NADH dehydrogenase [ubiquinone] 1 beta subcomplex subunit 7 (NDUFB7), Sus scrofa

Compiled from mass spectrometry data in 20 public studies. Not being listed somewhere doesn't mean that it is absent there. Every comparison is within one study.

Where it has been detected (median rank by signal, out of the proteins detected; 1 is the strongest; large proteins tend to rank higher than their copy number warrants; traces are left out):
* heart; no. 210 of 2400 (1 study)
* heart left ventricle; no. 400 of 2400 (2 studies, 340 to 450)
* heart; no. 320 of 1400 (1 study)
* left atrium; no. 670 of 5200 (1 study)
* right atrium; no. 700 of 5200 (1 study)
* sperm; no. 400 of 1700 (1 study)
* right ventricle; no. 810 of 5000 (1 study)
* sperm; no. 460 of 1500 (2 studies, 280 to 630)
* anterior pituitary cells; no. 1000 of 6400 (1 study)
* skeletal muscle; no. 760 of 3000 (1 study)
* left ventricle; no. 1100 of 5000 (1 study)
* longissimus dorsi muscle; no. 1400 of 5100 (1 study)
* caudate nucleus; no. 1500 of 5100 (1 study)
* liver; no. 1700 of 5600 (1 study)
* cerebral cortex; no. 1600 of 4600 (1 study)
* pancreas; no. 2000 of 6500 (2 studies, 1700 to 2300)
* vocal fold; no. 1100 of 1600 (1 study)
* ileum; no. 1900 of 3300 (1 study)
* endometrium; no. 2500 of 5100 (1 study)
* duodenum; no. 2100 of 3500 (1 study)
* proximal colon; no. 2100 of 3500 (1 study)
* granulosa cells; no. 2100 of 3100 (1 study)

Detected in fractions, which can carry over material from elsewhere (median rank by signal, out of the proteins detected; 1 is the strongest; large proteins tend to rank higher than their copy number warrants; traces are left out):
* gastric parietal cells, stimulation-associated vesicles; no. 610 of 2400 (1 study)